iscS – Cysteine desulfurase IscS, Pseudomonas putida

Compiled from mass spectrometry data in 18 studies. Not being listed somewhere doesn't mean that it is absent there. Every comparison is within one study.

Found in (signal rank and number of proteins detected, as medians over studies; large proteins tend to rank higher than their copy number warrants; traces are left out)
cultured cells — no. 220 of 2000 (17 studies, middle half 180 to 370)

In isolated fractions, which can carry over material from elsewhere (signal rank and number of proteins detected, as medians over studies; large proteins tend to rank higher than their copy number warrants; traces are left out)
cultured cells, membranes — no. 220 of 2400 (1 study)

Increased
membrane-enriched fraction of cultured Pseudomonas putida BIRD-1 ΔaepXVW mutant cells; 2-aminoethylphosphonate as sole phosphorus source vs low phosphate: 1.8-fold (n=3)
engineered Pseudomonas putida KT2440 strain grown in M9 minimal medium; p-coumarate added to D-alanine and L-malate vs D-alanine and L-malate alone: 1.6-fold (n=3)
Pseudomonas putida KT2440 strain HGL0496 cultured in M9 glucose medium; isoprenol vs no isoprenol: 1.6-fold (n=3)
Pseudomonas putida KT2440 strain HGL0500 cultured in M9 glucose medium; isoprenol vs no isoprenol: 1.7-fold (n=3)
Pseudomonas putida KT2440 wild-type strain cultures; acetate vs glucose as carbon source: 1.9-fold (n=3)

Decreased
Pseudomonas putida KT2440 CRISPRi strains engineered for isoprenol production; CRISPRi PP_0368+PP_0751+PP_0812+PP_0815 vs control strain: 1.6-fold (n=3)
Pseudomonas putida KT2440 CRISPRi strains engineered for isoprenol production; CRISPRi PP_0368+PP_0812+PP_0813+PP_0815 vs control strain: 1.7-fold (n=3)
Pseudomonas putida KT2440 CRISPRi strains engineered for isoprenol production; CRISPRi PP_0368+PP_0812+PP_0815+PP_2136 vs control strain: 1.6-fold (n=3)
Pseudomonas putida KT2440 CRISPRi strains engineered for isoprenol production; CRISPRi PP_0812+PP_0815+PP_2136 vs control strain: 1.6-fold (n=3); this study has 3 more such comparisons